mrpl-20 – Mitochondrial Ribosomal Protein, Large in Caenorhabditis elegans

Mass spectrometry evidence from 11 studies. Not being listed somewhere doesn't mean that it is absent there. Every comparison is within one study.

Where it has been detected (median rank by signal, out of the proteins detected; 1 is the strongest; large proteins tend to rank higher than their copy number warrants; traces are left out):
- young adult	rank 1900 of 4900 (1 study)
- gonad	rank 1600 of 2500 (1 study)
- whole organism	rank 2400 of 5200 (2 studies, 2000 to 2900)
- whole body	rank 2500 of 5100 (3 studies, 1700 to 3100)
- whole animal	rank 2600 of 5000 (3 studies, 2500 to 3300)

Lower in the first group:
- whole adult C. elegans worms; day 5 vs day 1 of adulthood, wild type: 4.5× (n=4)
- whole adult C. elegans worms; day 15 vs day 1 of adulthood, wild type: 3.4× (n=4)
- whole adult Caenorhabditis elegans worms fed E. coli HT115; adult day 12 vs adult day 2, both control RNAi: 2× (n=5)